Title: DCTPP1, dCTP pyrophosphatase 1, Chlorocebus sabaeus [A0A0D9R142]

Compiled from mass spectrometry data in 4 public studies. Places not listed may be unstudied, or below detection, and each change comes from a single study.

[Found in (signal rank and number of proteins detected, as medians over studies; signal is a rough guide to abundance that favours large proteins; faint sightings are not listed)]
  COS-7 cells | no. 1200 of 7900 (1 study)
  Vero E6 cells | no. 2400 of 6100 (1 study)
  Vero E6 cells (Chlorocebus sabaeus with Severe acute respiratory syndrome coronavirus 2) | no. 2300 of 4400 (3 studies, 920 to 2800)